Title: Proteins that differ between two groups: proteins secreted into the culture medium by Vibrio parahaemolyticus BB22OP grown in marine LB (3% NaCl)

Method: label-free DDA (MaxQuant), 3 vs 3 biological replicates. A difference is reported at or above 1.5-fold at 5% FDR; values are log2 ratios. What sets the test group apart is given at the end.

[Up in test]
RNA chaperone ProQ (proQ) [Q87PB0]: +2.7; Putative exported protein (VPA1680) [Q87FJ9]: +2.0; Ribonuclease E (rne) [Q87N14]: +1.5; PhnA protein (VPA0858) [Q87HU8]: +1.4; Oligopeptide ABC transporter, periplasmic oligopeptide-binding protein OppA (Q87N50): +1.2; Uncharacterized protein (Q87KQ8): +0.6.

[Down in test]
lipase family protein (Q87RZ8): -9.1; RHS repeat protein (gi|505109635): -8.9; Hemolysin D (VPA1027): -8.5; hypothetical protein VPBB_A0722 (gi|505126069): -8.1; hypothetical protein VPBB_1567 (gi|505109721): -2.8; putative bacteriophage protein (gi|505110277): -1.6; Large ribosomal subunit protein uL14 (rplN): -1.5; Lipoprotein (VPA1042): -1.3; hypothetical protein (gi|646585446): -1.2; Glycine cleavage system H protein (gcvH): -1.2; putative low-complexity protein (VP2850): -0.9.

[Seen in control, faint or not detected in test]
putative lipase (gi|505126539): 3/3 replicates; Type VI secretion protein (VPA1025) [Q87HE0]: 3/3 replicates; Heat shock protein 15 (VP0131) [Q87TD9]: 3/3 replicates; peptidyl-prolyl cis-trans isomerase (VPA0432) [Q87J20]: 3/3 replicates.

What differed: hcp2 deletion (T6SS2 inactive) vs wild type. The proteins released into the culture medium were compared between wild-type Vibrio parahaemolyticus BB22OP and a mutant lacking hcp2. Both strains were grown in marine LB (3% NaCl). Hcp2 forms the inner tube of the type VI secretion system T6SS2, so deleting it stops this system from secreting its structural parts and the toxic effector proteins it loads for delivery into rival bacteria. Proteins that are lower in the mutant's medium are therefore candidates for T6SS2 cargo.

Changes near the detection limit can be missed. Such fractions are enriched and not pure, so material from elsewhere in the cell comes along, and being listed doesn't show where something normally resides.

The largest drops are in Hcp2 itself (VPA1027, listed as hemolysin D), in a lipase-family protein and in an Rhs repeat protein, which match the kind of antibacterial effectors this system carries. A second putative lipase and the T6SS component VPA1025 were not detected in the mutant's medium. Fewer proteins rise than fall in the mutant, and the rises, at most 6.6-fold, are far smaller than the largest drops, so the clearest effect of the deletion is the loss of a small set of secreted proteins.